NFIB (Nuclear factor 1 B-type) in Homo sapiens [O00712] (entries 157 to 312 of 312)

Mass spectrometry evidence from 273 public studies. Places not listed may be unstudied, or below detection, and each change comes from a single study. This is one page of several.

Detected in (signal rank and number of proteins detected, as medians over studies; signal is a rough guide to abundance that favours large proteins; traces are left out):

  Huh7 cells  #5700 of 11000 (1 study)
  T-REx-293 cells  #5200 of 8900 (1 study)
  Calu-3 cells (Homo sapiens with Severe acute respiratory syndrome coronavirus 2)  #4800 of 7400 (1 study)
  cultured cancer cells  #5100 of 8300 (1 study)
  Ewing sarcoma cells  #4800 of 7300 (1 study)
  LNCaP cells  #5300 of 8800 (1 study)
  transplanted colon organoids  #4600 of 6700 (1 study)
  BLM cells  #4900 of 7700 (1 study)
  cardiac organoids  #4600 of 6600 (1 study)
  PSN1 cells  #5300 of 8900 (1 study)
  SU.86.86 cells  #5100 of 7900 (1 study)
  H441 cells  #5100 of 7600 (1 study)
  A431 cells  #5200 of 7900 (1 study)
  NCI-H1975 cells  #5200 of 7900 (1 study)
  BT-20 cells  #5300 of 8100 (1 study)
  COR-L24 cells  #5700 of 8500 (1 study)
  HAP1 cells  #5900 of 8600 (3 studies, 4200 to 6600)
  head and neck squamous cell carcinoma tumor  #6300 of 9200 (1 study)
  SK-MEL-28 cells  #7200 of 11000 (1 study)

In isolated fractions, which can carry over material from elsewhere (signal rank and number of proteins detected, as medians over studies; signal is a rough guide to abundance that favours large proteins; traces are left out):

  fetal cortex cerebroids, insoluble extracellular matrix fraction  #290 of 2500 (1 study)
  fetal cortex cerebroids, soluble ECM fraction  #480 of 2800 (1 study)
  fetal cortex cerebroids, cellular CHAPS-soluble fraction  #520 of 2700 (1 study)
  BEAS-2B cells, nucleus  #620 of 3600 (1 study)
  engineered vascular tissue, ECM-enriched extract (guanidine)  #2200 of 7800 (1 study)

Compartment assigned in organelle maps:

  nucleus  NCI-H1568 cells, NCI-H1975 cells, NCI-H2009 cells, U2OS cells, liver, SGBS preadipocytes

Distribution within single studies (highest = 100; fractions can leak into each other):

  thyroid cancer cells 100, endometrium cancer cell lines 75, biliary tract cancer cell lines 73, prostate cancer cell lines 63, down to haematopoietic and lymphoid cancer cell lines 13
  HCC1569 cells 100, HCC70 cells 88, HCC1954 cells 79, HCC1187 cells 71, down to MCF7 cells 36
  T47D cells 100, HCC1143 cells 57, SUM149PT cells 57, MDA-MB-157 cells 47, down to CAL-51 cells 23
  HCC1599 cells 100, HCC2157 cells 91, MDA-MB-453 cells 57, BT-549 cells 47, down to MDA-MB-231 cells 28
  CAL-33 cells 100, SK-N-AS cells 56, Jurkat cells 9, HEK293T cells 9
  stromal vascular fraction 100, white adipose tissue 45, adipocytes 28
  SNU-387 cells 100, HLE cells 50, PH5CH hepatocytes 45, SNU-182 cells 40, down to HuH-1 cells 21

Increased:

  human ASC/TERT1 adipose-derived mesenchymal stem cells carrying an empty vector; osteogenic induction for 14 days vs growth medium (day 0), mock control cells: 2.8x (n=3)
  human CHLA-10 Ewing sarcoma cells with doxycycline-inducible EWSR1-FLI1 shRNA; doxycycline-induced EWSR1-FLI1 knockdown vs untreated: 1.8x (n=3)
  10-week cortical organoids differentiated from human induced pluripotent stem cells vs human induced pluripotent stem cells (UCLiOO017-A-1 line); cortical organoids (IDMA medium) vs undifferentiated iPSCs: quantified only in IDMA organoid (n=3)
  10-week cortical organoids differentiated from human induced pluripotent stem cells vs human induced pluripotent stem cells (UCLiOO017-A-1 line); cortical organoids (BrainPhys medium) vs undifferentiated iPSCs: quantified only in BrainPhys organoid (n=3)
  human neocortex-derived neuroepithelial stem cell cultures; 30 days of differentiation vs undifferentiated stem cells: 3.4x (n=3)
  human neocortex-derived neuroepithelial stem cell cultures; 60 days of differentiation vs undifferentiated stem cells: 4.1x (n=3)
  human neocortex-derived neuroepithelial stem cell cultures; 90 days of differentiation vs undifferentiated stem cells: 3.1x (n=3)
  human neocortex-derived neuroepithelial stem cell cultures; 120 days of differentiation vs undifferentiated stem cells: 2.6x (n=2)
  laser-microdissected epithelial cells from human fallopian tube lesions and high-grade serous carcinoma; STIL vs FOXJ1-negative epithelium: 1.9x (n=8)
  human HEK293T cells; miR-34a vs negative control siRNA: 1.6x (n=5)
  human HEK293T cells; abasic-modified miR-34a vs negative control siRNA: 1.6x (n=5)
  human iPSC-derived cardiomyocytes; day 60 vs day 5 of maturation, wild type: quantified only in WT day 60 flat (n=3)
  human iPSC-derived cardiomyocytes; day 60 vs day 5 of maturation, cTnC D65A mutant: quantified only in D65A day 60 flat (n=3)
  human K029A melanoma cells; chronic BRAF-inhibitor resistant vs parental, both DMSO-treated: 1.6x (n=3)
  kidney organoids differentiated from human induced pluripotent stem cells; day 34 vs day 22 of differentiation: 13x (n=3)
  immortalized human KM155C25 skeletal muscle satellite cells; differentiation day 1 (24 h) vs proliferating myoblasts (day -1): 1.6x (n=3)
  human MCF-7 breast cancer cells FACS-sorted from 3D spheroids; co-culture with neural progenitor cells vs spheroids alone: 1.9x (n=4)
  human MCF7 breast cancer cells; tamoxifen-resistant (TAMR) cells with 4-hydroxytamoxifen vs parental cells in normal medium: 1.6x (n=3)
  human MCF7 breast cancer cells; long-term estrogen deprivation vs parental regular medium: 1.8x (n=3)
  primary human myotubes differentiated in culture from skeletal muscle myoblasts in serum-free medium; IGF1 supplementation vs none, day 1 of differentiation: quantified only in +IGF1 day 1 (n=4)
  hSYN1::dTomato-positive cells FACS-sorted from telencephalic organoids grown from human H9 dual reporter stem cells; day 120 vs day 40 in hSYN1::dTomato+ neurons: 2.3x (n=3)
  human ReNcell neural stem cells differentiated into neurons; day 3 vs day 0 of neuronal induction, 2D culture: 2.1x (n=2)
  human ReNcell neural stem cells differentiated into neurons; day 8 vs day 0 of neuronal induction, 2D culture: 1.8x (n=2)
  human ReNcell neural stem cells differentiated into neurons; day 3 vs day 0 of neuronal induction, 3D culture: 1.8x (n=2)
  in vitro differentiated human SGBS adipocytes; 10 µM TBBPA vs DMSO (4 days): 1.8x (n=4)
  in vitro differentiated human SGBS adipocytes; 10 µM TBBPA vs DMSO (8 days): 2.4x (n=4)
  in vitro differentiated human SGBS adipocytes; 10 µM TCBPA vs DMSO (8 days): 2.5x (n=4)
  human SH-SY5Y neuroblastoma cells; retinoic acid in 10% FBS for 6 days vs undifferentiated: 1.6x (n=3)
  intact dorsal forebrain-enriched telencephalic organoids grown from human H9 embryonic stem cells; day 60 vs day 40: 2.5x (n=3)

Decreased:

  human 22Rv1 prostate cancer cells; PeS-9 (4 µM, 48 h) vs DMSO vehicle: 1.7x (n=3)
  human A375 melanoma cells; riboflavin-deficient vs 1 µM riboflavin medium, 144 h: 1.8x (n=5)
  human A549 lung adenocarcinoma cells; bleomycin (60 ug/mL, 72 h) vs DMSO control: 1.7x (n=5)
  adrenal gland tissue from children; adrenocortical tumour vs normal adrenal tissue: 1.7x (n=32)
  surgically resected breast tissue from patients with triple-negative breast cancer; triple-negative breast tumor vs matched adjacent non-tumor tissue: 2.8x (n=9)
  primary normal human bronchial epithelial cells (NHBE) grown in culture; SARS-CoV infection vs mock, both vehicle-treated: quantified only in mock vehicle (n=6)
  human BT-549 breast cancer cells vs human MCF-10A breast epithelial cells; BT-549 triple-negative breast cancer cells vs non-tumorigenic MCF-10A cells: 2.4x (n=9)
  adipocytes differentiated in culture from stromal vascular fraction cells of human subcutaneous adipose tissue; rosiglitazone vs solvent control: 1.7x (n=7)
  pan-cytokeratin-positive keratinocytes laser-microdissected from FFPE skin biopsies of people; toxic epidermal necrolysis vs healthy skin: 2.7x (n=5)
  human GSC456 glioblastoma stem cells; YRDC knockdown vs control knockdown, both in high threonine medium: 1.6x (n=4)
  human HEK293 Flp-In T-REx cells with tetracycline-induced KRAS-APEX2 fusion; KRAS G12D vs wild-type KRAS expression: 1.5x (n=3)
  human Hs578T breast cancer cells; CD44 siRNA knockdown vs control: 1.4x (n=3)
  human IMR-32 neuroblastoma cells stably transduced with shRNA lentivirus; PHLDA1 silencing vs control shRNA: 1.9x (n=5)
  human induced pluripotent stem cells 201B7 vs human dermal fibroblasts HDF1388 in culture; iPSC 201B7 vs parental dermal fibroblasts: quantified only in Fibroblasts (n=3)
  laser-microdissected inner epidermis (excluding stratum corneum) of human skin biopsies; lesional vs non-lesional skin of psoriasis patients: 1.9x (n=8)
  laser-microdissected inner epidermis (excluding stratum corneum) of human skin biopsies; lesional psoriasis skin vs healthy control skin: 2.3x (n=8)
  human LNCaP prostate cancer cells vs human RWPE-1 benign prostate epithelial cells; LNCaP prostate cancer cells vs benign RWPE-1 cells, both in MEM: 1.7x (n=3)
  human MCF10A cells; TGF-β1 (10 days) vs untreated: 2x (n=2)
  human MDA-MB-231 breast cancer cells; palbociclib (7 days) vs DMSO, in serum-containing medium: 1.6x (n=2)
  human MDA-MB-231 breast cancer cells; palbociclib (7 days) vs DMSO, serum-free medium for the last 24 h: 1.7x (n=3)
  laser-microdissected cells from formalin-fixed prostate tissue of a patient with signet ring cell carcinoma; signet ring carcinoma cells vs non-cancerous epithelial cells: 3.4x (n=3)
  human SKBR3 cells; 10-fold excess cysteine vs complete medium (24 h): 1.6x (n=3)
  human U251 glioblastoma cells under continuous temozolomide treatment; temozolomide for 21 days vs untreated: 1.6x (n=5)
  human U2OS osteosarcoma cells; Nutlin-3a (24 h) vs DMSO, in RFX7 knock-out cells: 1.7x (n=10)
  human umbilical vein endothelial cells (HUVEC) cultured under flow or static conditions; laminar shear stress vs static: 1.7x (n=4)

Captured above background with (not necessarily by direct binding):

  anti-EZH2 pull-downs from human DIPG007 diffuse midline glioma cells vs anti-IgG control pull-downs from human DIPG007 diffuse midline glioma cells; EZH2 pull-down vs IgG control: quantified only in EZH2 IP (n=3)
  anti-Strep pull-downs from human HEK293 Flp-In T-REx cells inducibly expressing SH-tagged bait; SH-SZT2 pull-down (starved) vs SH-GFP pull-down: quantified only in SZT2 starved (n=6)
  APEX proximity-labelling streptavidin pull-downs from human HEK293 cells expressing mu-opioid receptor; EYA4-APEX vs cytosolic APEX: 6.8x (n=3)
  pull-downs with recombinant AMP-Rlig1 from lysates of human HEK293 Rlig1-knockout cells vs pull-downs with beads alone from lysates of human HEK293 Rlig1-knockout cells; AMP-Rlig1 pull-down vs bead control, unstressed cells: quantified only in AMP-Rlig1 (n=3)
  pull-downs with recombinant K57A-Rlig1 from lysates of human HEK293 Rlig1-knockout cells vs pull-downs with beads alone from lysates of human HEK293 Rlig1-knockout cells; K57A-Rlig1 pull-down vs bead control, unstressed cells: quantified only in K57A-Rlig1 (n=3)
  pull-downs with recombinant AMP-Rlig1 from lysates of human HEK293 Rlig1-knockout cells vs pull-downs with beads alone from lysates of human HEK293 Rlig1-knockout cells; AMP-Rlig1 pull-down vs bead control, menadione-treated cells: quantified only in AMP-Rlig1 (n=3)
  pull-downs with recombinant K57A-Rlig1 from lysates of human HEK293 Rlig1-knockout cells vs pull-downs with beads alone from lysates of human HEK293 Rlig1-knockout cells; K57A-Rlig1 pull-down vs bead control, menadione-treated cells: quantified only in K57A-Rlig1 (n=3)
  streptavidin pull-downs of BioID fusions from human LNCaP cells; FOXA1-BioID vs GFP-BioID: 4.1x (n=3)
  streptavidin pull-downs of BioID fusions from human NCI-H660 cells; FOXA1-BioID vs GFP-BioID: quantified only in FOXA1 bait (n=3)
  streptavidin pull-downs of BioID fusions from human NCI-H660 cells; FOXA2-BioID vs GFP-BioID: quantified only in FOXA2 bait (n=3)
  anti-HA pull-downs from human SK-N-BE2 neuroblastoma cells expressing HA-tagged proteins; HA-NPHP4 wild-type pull-down vs HA-GFP alone: 2.7x (n=4)
  anti-HA pull-downs from human SK-N-BE2 neuroblastoma cells expressing HA-tagged proteins; HA-NPHP4 S862N pull-down vs HA-GFP alone: 2.4x (n=4)
  streptavidin pull-downs from human U2OS cells expressing myc-BirA* constructs; myc-BirA*-TLE1 proximity labelling vs myc-BirA* alone: quantified only in TLE1 bait (n=2)
  streptavidin pull-downs from human U2OS cells expressing myc-BirA* constructs; myc-BirA*-TLE3 proximity labelling vs myc-BirA* alone: quantified only in TLE3 bait (n=2)
  streptavidin pull-downs from human U2OS Flp-In T-REx cells expressing TurboID fusions, induced with tetracycline for 24 h; TurboID-Δ133p53α pull-down vs TurboID alone: quantified only in Δ133p53α (n=3)
  streptavidin pull-downs from human U2OS Flp-In T-REx cells expressing TurboID fusions, induced with tetracycline for 24 h; TurboID-Δ133p53β pull-down vs TurboID alone: quantified only in Δ133p53β (n=3)
  streptavidin pull-downs from human U2OS Flp-In T-REx cells expressing TurboID fusions, induced with tetracycline for 24 h; TurboID-Δ40p53α pull-down vs TurboID alone: quantified only in Δ40p53α (n=3)
  RIME chromatin pull-downs from human VCaP cells; AR pull-down vs normal rabbit serum control pull-down, both with DHT for 2 h: quantified only in AR DMSO DHT (n=3)

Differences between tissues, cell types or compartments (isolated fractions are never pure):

  Homo sapiens; primary adipocytes vs stromal vascular fraction: 3.6x lower (n=7)
  archival FFPE triple-negative breast cancer tissue, laser-microdissected cellular neighborhoods; immune-enriched vs tumor-enriched cellular neighborhood: 2.9x lower (n=4)
  microdissected layers of human developing neocortex; cortical plate vs ventricular zone: 3.1x higher (n=4, technical repeats)
  laser-microdissected epithelial cells from human fallopian tube lesions and high-grade serous carcinoma; FOXJ1-positive vs FOXJ1-negative epithelium: 1.5x lower (n=25)
  Homo sapiens; immortalized HCMEC/D3 cells vs primary HBMVEC: 1.7x higher (n=3)
  Homo sapiens; HepG2 cells vs PH5CH hepatocytes: quantified only in PH5CH (n=3)
  Homo sapiens; KURAMOCHI vs OVSAHO cells: 12x higher (n=6)
  Homo sapiens; KURAMOCHI vs NIHOVCAR3 cells: 2.1x lower (n=6)
  Homo sapiens; KURAMOCHI vs CAOV3 cells: 9.3x higher (n=6)
  sorted cells of the IDH1-mutant astrocytoma-derived line LGG275 after growth factor withdrawal; CD44-negative GLAST-negative oligodendrocyte-like cells vs CD44-positive GLAST-positive astrocyte-like cells: 1.5x higher (n=3)
  Homo sapiens; hSYN1::dTomato+ neurons vs SOX2::EGFP+ progenitors at day 60: 1.8x higher (n=3)
  Homo sapiens; hSYN1::dTomato+ neurons vs SOX2::EGFP+ progenitors at day 90: 1.4x higher (n=3)
  Homo sapiens; islets vs exocrine tissue, non-pregnant: 2.3x lower (n=6)
  Homo sapiens; whole adipose tissue vs stromal vascular fraction: 2x lower (n=7)

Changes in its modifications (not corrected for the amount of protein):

  K321 acetylation (O00712): human HAP1 cells; MS-275 (3 µM, 24 h) vs untreated: 1.3x lower (n=3)
  K321 acetylation (O00712): human HAP1 cells; catalytically inactive HDAC2 transgene vs wild type: 2.3x higher (n=3)
  K321 acetylation (O00712): human HAP1 cells; HDAC2 knockout with catalytically inactive HDAC2 vs wild type: 2.3x higher (n=3)
  K321 acetylation (O00712): human HAP1 cells; HDAC3 knockout with catalytically inactive HDAC3 vs wild type: 2x lower (n=3)
  S262 phosphorylation (O00712): human RPE-1 retinal pigment epithelial cells; DYRK1A(WT)-SFB overexpression vs parental: 1.6x lower (n=4)
  S264 phosphorylation (O00712): human coronary artery endothelial cells in culture; VEGFA (5 min) vs untreated: quantified only in VEGFA 5 min (n=4)
  S264 phosphorylation (O00712): human coronary artery endothelial cells in culture; VEGFA (15 min) vs untreated: quantified only in VEGFA 15 min (n=4)
  S264 phosphorylation (O00712): human DLD-1 cells; 10% serum (10 min) vs untreated: 2.2x higher (n=4)
  S264 phosphorylation (O00712): human NCI-H358 lung cancer cells; MRTX1257 (24 h) vs DMSO: 1.5x higher (n=4)
  S264 phosphorylation (O00712): human HaCaT cells; 10% serum (10 min) vs untreated: 2.8x higher (n=4)
  S264 phosphorylation (O00712): human ML-1 cells; 10% serum (10 min) vs untreated: 2.5x higher (n=4)
  S264 phosphorylation (O00712): human PANC-1 pancreatic carcinoma cells; vvDD-IL2 vaccinia virus infection vs mock: 1.7x higher (n=4)
  S265 phosphorylation (O00712): human cardiac myocytes (HCM) in culture; 10% serum (10 min) vs untreated: 3.7x lower (n=4)
  S265 phosphorylation (O00712): human NCI-H358 lung cancer cells; MRTX1257 (24 h) vs DMSO: 1.5x higher (n=4)
  S265 phosphorylation (O00712): human NCI-H358 lung cancer cells; MRTX1257 (72 h) vs DMSO: 2.5x higher (n=4)
  S265 phosphorylation (O00712): human retinal pigment epithelial cells; USP7 inhibitor (2 h) vs untreated: 1.7x lower (n=3)
  S265 phosphorylation (O00712): human retinal pigment epithelial cells; USP7 inhibitor (4 h) vs untreated: 2x lower (n=2)
  S265 phosphorylation (O00712): human retinal pigment epithelial cells; okadaic acid vs untreated: 2.5x lower (n=3)
  S265 phosphorylation (O00712): human RPE-1 retinal pigment epithelial cells; DYRK1A(WT)-SFB overexpression vs parental: 1.5x higher (n=4)
  S265 phosphorylation (O00712): human RPE-1 retinal pigment epithelial cells; kinase-dead DYRK1A(K188R)-SFB vs wild-type DYRK1A-SFB overexpression: 1.5x lower (n=4)
  S276 phosphorylation (O00712): human OVCAR5 ovarian cancer cells; cisplatin for 24 h vs untreated, V5 control cells: quantified only in V5 cisplatin 24h (n=4)
  S295 phosphorylation (O00712): differentiated human SGBS adipocytes at day 12; 2 µM rosiglitazone vs solvent control: 3.2x higher (n=4)
  S312 phosphorylation (O00712): human PANC-1 pancreatic carcinoma cells; vvDD-IL2 vaccinia virus infection vs mock: 1.4x lower (n=4)
  S328 phosphorylation (O00712): human NCI-H358 lung cancer cells; MRTX1257 (24 h) vs DMSO: 1.4x higher (n=4)
  S328 phosphorylation (O00712): human NCI-H358 lung cancer cells; MRTX1257 (72 h) vs DMSO: 1.5x higher (n=4)
  S328 phosphorylation (O00712): human HCT116 cells; Salmonella infection (30 min) vs uninfected: 1.6x higher (n=3)
  S328 phosphorylation (O00712): human retinal pigment epithelial cells; USP7 inhibitor (2 h) vs untreated: 1.6x higher (n=3)
  S328 phosphorylation (O00712): human retinal pigment epithelial cells; USP7 inhibitor (4 h) vs untreated: 1.8x higher (n=2)
  S328 phosphorylation (O00712): human SW-480 colorectal adenocarcinoma cells; LB-100 (4 µM, 12 h) vs untreated: 1.8x lower (n=4)
  S333 phosphorylation (O00712): human 59M ovarian cancer cells; CT45 siRNA vs control siRNA, untreated: 2.5x higher (n=4)
  S333 phosphorylation (O00712): human ML-1 cells; 10% serum (10 min) vs untreated: 3.7x lower (n=4)
  S333 phosphorylation (O00712): human OVCAR5 ovarian cancer cells; cisplatin for 24 h vs untreated, V5 control cells: 2x higher (n=4)
  S364 phosphorylation (O00712): human cardiac myocytes (HCM) in culture; 10% serum (10 min) vs untreated: 1.8x higher (n=4)
  S364 phosphorylation (O00712): human DLD-1 cells; 10% serum (10 min) vs untreated: 2x higher (n=4)
  S364 phosphorylation (O00712): human ML-1 cells; 10% serum (10 min) vs untreated: 4.1x higher (n=4)
  T359 phosphorylation (O00712): human ML-1 cells; 10% serum (10 min) vs untreated: 46x lower (n=4)
  Y389 and/or T398 phosphorylation (O00712): human PANC-1 pancreatic carcinoma cells; vvDD-IL2 vaccinia virus infection vs mock: 4.1x higher (n=4)
  Y406 phosphorylation (O00712): human DLD-1 cells; 10% serum (10 min) vs untreated: 24x higher (n=4)